Tb927.4.3590 – translation elongation factor 1-beta, putative in Trypanosoma brucei

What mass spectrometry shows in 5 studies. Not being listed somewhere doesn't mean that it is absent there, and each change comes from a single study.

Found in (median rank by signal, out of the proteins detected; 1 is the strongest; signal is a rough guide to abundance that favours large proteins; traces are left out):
bloodstream form	no. 40 of 3900 (1 study)
cultured cells	no. 43 of 3600 (3 studies, 39 to 53)

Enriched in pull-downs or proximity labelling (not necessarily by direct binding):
TbVPS23 pull-down vs untagged control pull-down [anti-GFP pull-downs from cryomilled Trypanosoma brucei cells]: 7.8x (n=2)